LCT Lactase/phlorizin hydrolase, Homo sapiens

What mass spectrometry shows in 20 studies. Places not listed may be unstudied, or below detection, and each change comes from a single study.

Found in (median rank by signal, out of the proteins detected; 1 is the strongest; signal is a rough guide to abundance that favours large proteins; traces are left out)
- intestine  rank 120 of 2200 (1 study)
- feces  rank 77 of 610 (1 study)
- jejunal mucosa  rank 340 of 6400 (1 study)
- jejunal enterocytes  rank 520 of 6200 (1 study)
- small intestine epithelium  rank 220 of 890 (1 study)
- ileum  rank 520 of 3500 (1 study)
- stool  rank 210 of 370 (1 study)
- duodenum  rank 720 of 1300 (2 studies, 680 to 770)
- intestinal organoid monolayers (Homo sapiens with microbial community)  rank 1800 of 6300 (1 study)
- induced hepatocytes  rank 1800 of 5900 (1 study)
- blastocyst  rank 1800 of 5800 (1 study)
- pancreatic duct-like organoids  rank 1700 of 3900 (1 study)
- 2-cell embryo  rank 2700 of 6100 (1 study)
- germinal vesicle oocytes  rank 3200 of 6000 (1 study)
- choroid plexus organoids  rank 3400 of 6300 (1 study)
- Caco-2 cells  rank 3400 of 5200 (1 study)

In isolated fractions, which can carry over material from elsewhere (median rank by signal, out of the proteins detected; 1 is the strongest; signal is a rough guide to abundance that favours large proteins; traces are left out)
- amniotic fluid, extracellular vesicles  rank 360 of 3400 (3 studies, 48 to 660)
- MDA-MB-231 cells, mitochondria  rank 490 of 2100 (1 study)
- MCF-12F cells, mitochondria  rank 490 of 2100 (1 study)
- T47D cells, mitochondria  rank 540 of 2100 (1 study)

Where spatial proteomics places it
- nucleus (UniProt gives apical cell membrane)  NCI-H1568 cells

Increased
- induced hepatocytes vs iPSCs, both control [induced hepatocytes differentiated from human iPSCs in culture vs human induced pluripotent stem cells]: quantified only in iHep control (n=5)

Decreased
- ulcer edge vs paired non-involved tissue [ileal biopsies from patients with Crohn's disease]: 5.1x (n=8)

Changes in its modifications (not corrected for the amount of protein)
- T839 and/or S840 phosphorylation (P09848): differentiated adipocytes (solvent) vs preadipocytes [differentiated human SGBS adipocytes at day 12 vs human SGBS preadipocytes]: quantified only in preadipocytes (n=4)